Bronchoalveolar lavage fluid proteins in female rats 3 days after inhaling NM-403 multi-walled carbon nanotubes at 0.5 mg/m3

Adult female Sprague Dawley rats inhaled an aerosol of NM-403, a short, thin, unmodified multi-walled carbon nanotube, at 0.5 mg/m3. Exposure ran 3 hours twice a day, 5 days a week, for 4 weeks. Bronchoalveolar lavage fluid was taken 3 days after exposure ended and compared with that of unexposed rats. Inhaled carbon nanotubes persist in the lung and can cause neutrophil-rich inflammation.

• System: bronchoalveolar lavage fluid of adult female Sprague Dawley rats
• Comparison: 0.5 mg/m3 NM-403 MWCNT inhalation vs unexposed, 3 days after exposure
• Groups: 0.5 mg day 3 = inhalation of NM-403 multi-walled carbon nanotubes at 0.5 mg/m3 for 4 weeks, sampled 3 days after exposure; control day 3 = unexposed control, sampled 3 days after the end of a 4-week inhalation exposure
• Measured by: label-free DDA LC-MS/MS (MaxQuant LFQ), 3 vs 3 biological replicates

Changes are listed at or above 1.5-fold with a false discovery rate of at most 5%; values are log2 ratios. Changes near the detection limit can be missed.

Of 440 proteins tested, 4 were higher and 1 lower in “0.5 mg day 3” than in “control day 3”.

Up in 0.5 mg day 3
• Serpina1 – Alpha-1-antiproteinase	+4.9
• Fn1 – Fibronectin	+3.1
• Serping1 – Plasma protease C1 inhibitor	+2.1
• Dpysl2 – Dihydropyrimidinase-related protein 2	+1.9

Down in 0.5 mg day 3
• Cst3 – Cystatin-C	-3.1

Proteins that rose include the protease inhibitors alpha-1-antiproteinase and plasma protease C1 inhibitor, as well as fibronectin. These are typical of inflamed airspaces and of plasma proteins leaking into them. Cystatin C, a cysteine protease inhibitor, fell.